# parp2.S, Poly(ADP-ribose) polymerase 2 S homeolog isoform X1, Xenopus laevis

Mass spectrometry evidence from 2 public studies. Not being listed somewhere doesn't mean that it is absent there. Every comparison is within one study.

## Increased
* UV-C irradiated DNA vs untreated DNA, in sperm chromatin re-isolated from Xenopus laevis egg extract: 2.7× (n=4)

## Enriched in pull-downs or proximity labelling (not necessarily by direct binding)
* SCAI-C antibody pull-down vs control IgG, in antibody pull-downs from Xenopus laevis egg extract: quantified only in SCAI-C (n=4)
* DNA beads vs control, in DNA-bead pull-downs from Xenopus laevis egg extract: 46× (n=4)